# Mus musculus Znf277, Zinc finger protein 277

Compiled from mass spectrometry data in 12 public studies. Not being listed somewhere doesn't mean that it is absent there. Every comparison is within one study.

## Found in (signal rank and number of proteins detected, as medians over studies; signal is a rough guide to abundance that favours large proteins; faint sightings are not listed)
• Hepa 1-6 cells	#3800 of 7800 (1 study)
• NIH-3T3 cells	#3900 of 6800 (1 study)
• ML-1 cells	#4000 of 7000 (1 study)
• MH22a cells	#4200 of 6300 (1 study)
• CD8+ T cells	#5000 of 7900 (1 study)

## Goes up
• primary B cells from mouse lymph nodes; activated vs naive: quantified only in Activated control (n=3)
• B cells purified from lymph nodes of adult C57BL/6 mice; anti-CD40 + IL-4 (40 h) vs naive: quantified only in CD40 + IL-4 (n=3)
• B cells purified from lymph nodes of adult C57BL/6 mice; anti-IgM + anti-CD40 + IL-4 (40 h) vs naive: quantified only in IgM + CD40 + IL-4 (n=3)
• B cells purified from lymph nodes of adult C57BL/6 mice; anti-IgM + IL-4 (40 h) vs naive: quantified only in IgM + IL-4 (n=3)
• primary CD4+ T cells from mice transduced with an empty vector; CD3/CD28 activation for 24 h vs non-stimulated, empty vector: 2.1× (n=4)
• primary CD4+ T cells from mice transduced with an empty vector; CD3/CD28 activation for 48 h vs non-stimulated, empty vector: 2.2× (n=4)
• CD8+ T cells from wild-type mice; CD3/CD28 stimulation for 48 h vs not stimulated, Foxk1 knockout: 2.6× (n=4)
• oocytes isolated from mouse ovaries; postnatal day 15 vs day 10: 2.2× (n=6)
• mouse RAW 264.7 macrophage cells; LPS (24 h) vs untreated: 4.6× (n=3)

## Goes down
• splenic follicular B cells from mice, sorted and activated in culture with anti-IgM and IL-4 for 24 h; Myc knockout vs control: 2.1× (n=3)
• cultured Kras-driven mouse cancer cells (PMXS vector control line); 24 h starvation vs untreated: 1.4× (n=3)

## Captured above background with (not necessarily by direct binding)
• nucleic acid affinity pull-downs from lysates of mouse RAW 264.7 macrophages; 5' cap0 dsRNA vs 5' hydroxyl dsRNA: quantified only in dsRNA-CAP0 (n=4)